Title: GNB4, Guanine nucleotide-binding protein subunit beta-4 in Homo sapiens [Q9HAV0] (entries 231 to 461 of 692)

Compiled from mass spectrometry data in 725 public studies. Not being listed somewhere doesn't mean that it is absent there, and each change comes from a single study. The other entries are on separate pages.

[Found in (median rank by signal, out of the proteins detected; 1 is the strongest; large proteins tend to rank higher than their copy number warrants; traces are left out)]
  telencephalic organoids  no. 2400 of 5900 (1 study)
  NB1 cells  no. 2900 of 8300 (2 studies, 2400 to 3400)
  N/TERT-1 keratinocytes  no. 2600 of 6900 (1 study)
  leukemic stem/progenitor cells  no. 2800 of 7800 (1 study)
  MOLM-13 cells  no. 2800 of 7600 (2 studies, 1400 to 4100)
  blood  no. 1800 of 3400 (1 study)
  brain microvascular endothelial cells  no. 2600 of 6500 (2 studies, 1900 to 3200)
  cartilage chondrocytes  no. 1800 of 3100 (1 study)
  bone marrow mesenchymal progenitor cells  no. 1900 of 3500 (1 study)
  olfactory neuroepithelial cells  no. 1700 of 2900 (1 study)
  exocrine pancreas parenchyma  no. 2500 of 5900 (1 study)
  meninges  no. 1700 of 2800 (2 studies, 1400 to 2000)
  THP-1 cells (Homo sapiens with Mycobacterium marinum)  no. 1800 of 3100 (1 study)
  sonicate fluid  no. 1700 of 2700 (1 study)
  cerebral organoids  no. 2500 of 5700 (6 studies, 280 to 4000)
  heart left ventricle  no. 2400 of 5300 (2 studies, 1500 to 3200)
  brain endothelial cells  no. 3000 of 8500 (1 study)
  adipose tissue mast cells  no. 1800 of 3000 (1 study)
  endothelial colony forming cells  no. 3000 of 8300 (1 study)
  cortical organoids  no. 2300 of 4900 (3 studies, 840 to 2900)
  U2OS cells  no. 2700 of 6500 (14 studies, middle half 1800 to 3600)
  glioblastoma stem cells  no. 1800 of 2900 (2 studies, 1600 to 2000)
  MDA-MB-231 cells  no. 2400 of 5400 (22 studies, middle half 1900 to 2700)
  cardiac fibroblasts  no. 2100 of 3900 (1 study)
  LOUCY cells  no. 2000 of 3600 (1 study)
  ECRF24 cells  no. 1900 of 3300 (1 study)
  heart  no. 1900 of 3100 (2 studies, 880 to 2900)
  liver  no. 2400 of 4800 (14 studies, middle half 1600 to 2900)
  U251 cells  no. 2500 of 5400 (3 studies, 1700 to 3600)
  T47D cells  no. 2600 of 5900 (3 studies, 2400 to 2700)
  mobilized peripheral blood CD34+ cells  no. 3100 of 8300 (1 study)
  blood outgrowth endothelial cells  no. 3100 of 8300 (1 study)
  92-1 cells  no. 1900 of 2900 (1 study)
  right atrium  no. 2500 of 5200 (2 studies, 1900 to 3100)
  OMM2.3 cells  no. 2000 of 3300 (1 study)
  HFFF-TERT fibroblasts  no. 2900 of 6900 (2 studies, 1200 to 4500)
  HFFF-TERT fibroblasts (Homo sapiens with Vaccinia virus)  no. 2900 of 6900 (2 studies, 1300 to 4500)
  HPNE cells  no. 2400 of 4900 (1 study)
  skeletal muscle myotubes  no. 2000 of 3400 (2 studies, 1800 to 2300)
  BJ fibroblasts  no. 1700 of 2500 (1 study)
  lung adenocarcinoma cells  no. 2900 of 7100 (2 studies, 2500 to 3300)
  cancer-associated fibroblasts  no. 2900 of 6700 (2 studies, 2800 to 2900)
  breast  no. 2700 of 5900 (1 study)
  lentoid bodies  no. 3300 of 8700 (1 study)
  UPMM3 cells  no. 2000 of 3200 (1 study)
  pancreatic neuroendocrine neoplasm  no. 2900 of 7000 (1 study)
  SK-OV-3 cells  no. 2400 of 4900 (2 studies, 2300 to 2500)
  T-ALL cells  no. 3000 of 7500 (1 study)
  medulloblastoma tumor  no. 3200 of 8300 (1 study)
  MEG-01 cells  no. 3000 of 7300 (2 studies, 2800 to 3200)
  head and neck squamous cell carcinoma tumor  no. 3400 of 9200 (1 study)
  IMR-32 cells  no. 2000 of 3200 (1 study)
  143B cells  no. 2400 of 4500 (1 study)
  LUHMES cells  no. 2400 of 4700 (2 studies, 1800 to 3000)
  H4 cells  no. 2500 of 5100 (1 study)
  coronary artery endothelial cells  no. 2400 of 4800 (2 studies, 2300 to 2500)
  SCC-25 cells  no. 2000 of 3300 (1 study)
  placenta barrier model  no. 3000 of 7000 (1 study)
  HGEK-16 gingival keratinocytes (Homo sapiens with Aggregatibacter actinomycetemcomitans)  no. 2000 of 3300 (1 study)
  Ramos cells  no. 2900 of 6700 (2 studies, 1600 to 4200)
  skin-derived mast cells  no. 2300 of 4100 (1 study)
  aortic smooth muscle cells  no. 2600 of 5300 (1 study)
  H9 embryonic stem cells  no. 2400 of 4600 (1 study)
  iPSC-derived neurons  no. 2900 of 6600 (3 studies, 2900 to 4000)
  embryoid bodies  no. 3100 of 7200 (1 study)
  medulloblastoma  no. 3200 of 7700 (2 studies, 3100 to 3200)
  HMC3 cells  no. 3300 of 8100 (2 studies, 1300 to 5200)
  skin fibroblasts  no. 2400 of 4500 (5 studies, 1100 to 3500)
  NT2-D1 cells  no. 2500 of 4800 (1 study)
  liver metastasis  no. 3000 of 7000 (1 study)
  cardiac organoids  no. 3000 of 6600 (1 study)
  cervical squamous cell carcinoma cells  no. 2900 of 6300 (1 study)
  cerebellum  no. 2200 of 3700 (3 studies, 110 to 2600)
  U937 cells  no. 2700 of 5400 (4 studies, 1500 to 3800)
  THP-1 cells (Homo sapiens with Semliki Forest virus)  no. 2600 of 4900 (1 study)
  astrocytes  no. 2500 of 4800 (2 studies, 2400 to 2700)
  THP-1 macrophages  no. 2700 of 5500 (6 studies, 2000 to 3300)
  CCRF-CEM cells  no. 2200 of 3600 (1 study)
  HK-2 cells (Homo sapiens with Severe acute respiratory syndrome coronavirus 2)  no. 2400 of 4300 (1 study)
  BE(2)-C cells  no. 3200 of 7400 (1 study)
  carotid atherosclerotic plaque  no. 2500 of 4400 (1 study)
  pluripotent stem cell-derived neurons  no. 2400 of 4100 (1 study)
  GAMG cells  no. 3100 of 7000 (2 studies, 2500 to 3700)
  MDA-MB-468 cells  no. 3100 of 6700 (3 studies, 1200 to 4300)
  SK-N-SH cells  no. 2200 of 3300 (1 study)
  ovarian tumor  no. 3200 of 7300 (3 studies, 3000 to 3500)
  SK-N-SH cells (Homo sapiens with Japanese encephalitis virus)  no. 2100 of 3200 (1 study)
  BJ-5ta cells  no. 3100 of 6400 (1 study)
  RCC4 cells  no. 3000 of 6300 (1 study)
  KGN cells  no. 2600 of 4600 (2 studies, 1900 to 3300)
  RH36 cells  no. 2500 of 4300 (1 study)
  LX-2 cells  no. 3300 of 7300 (2 studies, 3100 to 3500)
  tumor-associated macrophages  no. 2600 of 4700 (2 studies, 1300 to 4000)
  kidney cortex  no. 3000 of 6200 (1 study)
  vertebra  no. 2900 of 5700 (1 study)
  HUVEC  no. 3300 of 7500 (4 studies, 2700 to 4700)
  colon mucosa  no. 2200 of 3300 (3 studies, 1500 to 2600)
  HEK293 cells  no. 3200 of 6800 (33 studies, middle half 2200 to 3900)
  PeTa cells  no. 2300 of 3700 (1 study)
  SK-N-BE(2)-C cells  no. 2700 of 4700 (1 study)
  neural progenitor cells  no. 3100 of 6500 (4 studies, 1400 to 3500)
  LGG275 astrocytoma cells  no. 2800 of 5300 (1 study)
  low-grade serous ovarian cancer cells  no. 2300 of 3400 (1 study)
  iPSC-derived cardiac cells  no. 3200 of 6800 (1 study)
  Hs 578T cells  no. 3000 of 5800 (1 study)
  HEK293T cells  no. 3100 of 6400 (17 studies, middle half 2500 to 4100)
  granulosa cells  no. 2600 of 4600 (1 study)
  DAOY cells  no. 3000 of 5900 (2 studies, 3000 to 3100)
  DKFZ-BT66 cells  no. 3000 of 5700 (1 study)
  A375 cells  no. 3200 of 6800 (7 studies, 620 to 5700)
  Caki-1 cells  no. 2300 of 3400 (1 study)
  MOLT-4 cells  no. 2800 of 5000 (1 study)
  Caki-2 cells  no. 2200 of 3300 (1 study)
  gingival fibroblasts (Homo sapiens with Human alphaherpesvirus 1)  no. 2800 of 5200 (1 study)
  neuroepithelial stem cells  no. 2200 of 3200 (1 study)
  SK-N-SH cells (Homo sapiens with West Nile virus)  no. 2200 of 3200 (1 study)
  1BR3-hTERT cells  no. 3400 of 7400 (1 study)
  PEER cells  no. 2300 of 3400 (1 study)
  keratinocytes  no. 2500 of 4000 (3 studies, 1500 to 2700)
  A673 cells  no. 3000 of 5900 (2 studies, 3000 to 3100)
  craniopharyngioma  no. 2400 of 3600 (1 study)
  pancreatic stellate cells  no. 2600 of 4200 (1 study)
  SK-MEL-28 cells  no. 4200 of 11000 (1 study)
  skull  no. 2900 of 5100 (1 study)
  DKFZ-BT40 cells  no. 3000 of 5600 (1 study)
  COR-L24 cells  no. 3700 of 8500 (1 study)
  GSC456 glioblastoma stem cells  no. 3400 of 7000 (1 study)
  intracellular in epithelial cells (Pseudomonas aeruginosa with Homo sapiens)  no. 2600 of 4200 (1 study)
  MEL202 R625G-DEG cells  no. 3600 of 7900 (1 study)
  Tig120 fibroblasts  no. 2400 of 3500 (1 study)
  A-498 cells  no. 3500 of 7400 (1 study)
  acute myeloid leukemia cells  no. 2700 of 4300 (1 study)
  iPSC-derived cardiomyocytes  no. 3300 of 6400 (4 studies, 2000 to 4000)
  germinal vesicle oocytes  no. 3200 of 6000 (1 study)
  U-87 MG cells  no. 3700 of 7900 (2 studies, 3200 to 4200)
  astrocytes (Homo sapiens with Human immunodeficiency virus 1 with Severe acute respiratory syndrome coronavirus 2)  no. 3100 of 5600 (1 study)
  A431 cells  no. 3700 of 8000 (2 studies, 2900 to 4600)
  mesangial cells  no. 3500 of 6800 (1 study)
  MD55A3 cells  no. 3700 of 7700 (1 study)
  Calu-3 cells (Homo sapiens with Severe acute respiratory syndrome coronavirus 2)  no. 3600 of 7400 (3 studies, 2400 to 4800)
  MFM223 and MDA-MB-231 cells  no. 3600 of 6900 (1 study)
  TEX cells  no. 3500 of 6800 (1 study)
  A549 cells (Homo sapiens with Influenza A virus)  no. 3600 of 7100 (2 studies, 3500 to 3700)
  RD cells  no. 3800 of 7700 (2 studies, 2300 to 5200)
  astrocytes (Homo sapiens with Severe acute respiratory syndrome coronavirus 2)  no. 3200 of 5600 (1 study)
  WM239A cells  no. 3600 of 7200 (1 study)
  brain organoids (Homo sapiens with Oropouche virus)  no. 3100 of 5200 (1 study)
  NCI-H660 cells  no. 4200 of 9500 (1 study)
  diffuse intrinsic pontine glioma cells  no. 2800 of 4100 (1 study)
  choroid plexus organoids  no. 3400 of 6300 (1 study)
  neurons  no. 3300 of 5800 (1 study)
  Merkel cell carcinoma xenograft tumor (Homo sapiens with Mus musculus)  no. 4500 of 11000 (1 study)
  Huh7 cells  no. 3800 of 7800 (6 studies, 2500 to 5400)
  H1299 cells  no. 3800 of 7500 (2 studies, 3500 to 4100)
  iPSC-derived neuronal cells  no. 3800 of 7600 (1 study)
  CD34+ hematopoietic stem/progenitor cells  no. 3700 of 7000 (1 study)
  osteoblasts  no. 3700 of 7100 (1 study)
  esophagus  no. 3400 of 6000 (1 study)
  SUM159PT cells  no. 3600 of 6400 (3 studies, 2400 to 3600)
  T-REx-293 cells  no. 4200 of 8900 (1 study)
  double-positive cells  no. 3400 of 5800 (1 study)
  KBM-7 cells  no. 3900 of 7500 (1 study)
  fibroblasts (Homo sapiens with Human betaherpesvirus 5)  no. 3700 of 6900 (1 study)
  soleus muscle  no. 3400 of 5800 (1 study)
  MM.1S cells  no. 3500 of 5900 (3 studies, 1700 to 4600)
  SK-MEL-239 cells  no. 3100 of 4700 (1 study)
  MCF10A cells  no. 3900 of 7300 (4 studies, 3200 to 6500)
  pluripotent stem cells  no. 3400 of 5600 (1 study)
  SU.86.86 cells  no. 4100 of 7900 (1 study)
  Jurkat cells  no. 4100 of 7900 (4 studies, 850 to 6300)
  Ishikawa cells  no. 3800 of 6800 (1 study)
  PANC-1 cells  no. 3900 of 7200 (4 studies, 3000 to 4400)
  lung microvascular endothelial cells  no. 3100 of 4600 (1 study)
  melanoma  no. 4000 of 7300 (3 studies, 280 to 4500)
  Ewing sarcoma xenograft tumors (Homo sapiens with Mus musculus)  no. 3500 of 5600 (1 study)
  LP-1 cells  no. 4200 of 8100 (1 study)
  valve interstitial cells  no. 4100 of 7600 (1 study)
  RPMI 8226 cells  no. 3300 of 4900 (1 study)
  BT40 cells  no. 3200 of 4600 (1 study)
  iPSC-derived neural cells  no. 4300 of 8300 (1 study)
  jejunal mucosa  no. 3800 of 6400 (1 study)
  U1 cells (Homo sapiens with Human immunodeficiency virus 1)  no. 3800 of 6400 (1 study)
  HFFF2 cells  no. 3900 of 6700 (1 study)
  LM3 cells  no. 3500 of 5300 (1 study)
  T24 cells  no. 3600 of 5700 (3 studies, 2100 to 4900)
  CD4+ CAR-T cells  no. 3400 of 5100 (1 study)
  ES-2 cells  no. 3400 of 4800 (1 study)
  1321N1 cells  no. 5000 of 11000 (1 study)
  OV81.2 cells  no. 4100 of 7200 (1 study)
  proximal tubular epithelial cells  no. 3900 of 6400 (1 study)
  HUVEC-CS cells  no. 3800 of 5900 (1 study)
  JJN-3 cells  no. 4500 of 8400 (1 study)
  Calu-3 cells  no. 4300 of 7400 (2 studies, 4000 to 4500)
  hESC-derived organoids  no. 4200 of 7200 (1 study)
  K562 cells  no. 4300 of 7500 (7 studies, 420 to 5400)
  luminal progenitor cells  no. 3800 of 5800 (1 study)
  ovarian clear cell carcinoma cells  no. 3900 of 6100 (1 study)
  A549-ACE2 cells  no. 3800 of 5700 (1 study)
  embryonic stem cells  no. 4900 of 9300 (2 studies, 4600 to 5100)
  synovial membrane  no. 4200 of 7000 (1 study)
  NCI-H2030 cells  no. 4000 of 6200 (1 study)
  fibroblasts (Homo sapiens with human cytomegalovirus)  no. 4200 of 6600 (1 study)
  A549-ACE2 cells (Homo sapiens with Severe acute respiratory syndrome coronavirus 2)  no. 3900 of 5700 (1 study)
  iPSC-derived endothelial cells  no. 4200 of 6700 (1 study)
  tumor pericytes  no. 3900 of 5600 (1 study)
  SK-N-BE(2) cells  no. 3900 of 5600 (1 study)
  A549 cells  no. 4600 of 7700 (8 studies, middle half 3900 to 5100)
  MRC-5 cells  no. 4000 of 5900 (1 study)
  kidney tubular epithelial cells  no. 5000 of 9200 (1 study)
  CD4+ T cells  no. 4600 of 7700 (1 study)
  cultured breast cell line  no. 4500 of 6900 (1 study)
  2-cell embryo  no. 4200 of 6100 (1 study)
  DU145 cells  no. 4200 of 6000 (1 study)
  pericytes  no. 4300 of 6500 (1 study)
  CD8+ CAR-T cells  no. 4300 of 6400 (1 study)
  retinal pigment epithelium  no. 4600 of 7100 (1 study)
  iPSC-derived dopaminergic neurons  no. 5100 of 8800 (1 study)
  SaOS-2 cells  no. 4600 of 7000 (1 study)
  cultured cancer cells  no. 5000 of 8300 (1 study)
  NCI-H1568 cells  no. 4700 of 7200 (1 study)
  lymphoma cell lines  no. 5300 of 9100 (1 study)
  OVCAR-3 cells  no. 5300 of 8700 (2 studies, 3700 to 6800)
  293T cells (Homo sapiens with Severe acute respiratory syndrome coronavirus 2)  no. 5000 of 7600 (1 study)
  LM2 cells  no. 5000 of 7400 (1 study)
  293T cells  no. 5200 of 7600 (1 study)
  Huh7 cells (Homo sapiens with Severe acute respiratory syndrome coronavirus 2)  no. 5300 of 7600 (1 study)
  trophectoderm-like cells  no. 5700 of 8600 (1 study)
  OCI-Ly1 cells  no. 5500 of 7900 (1 study)
  NCI-H929 cells  no. 5700 of 8500 (1 study)
  D283 Med cells  no. 6300 of 9600 (1 study)
  LS180 cells  no. 7200 of 11000 (1 study)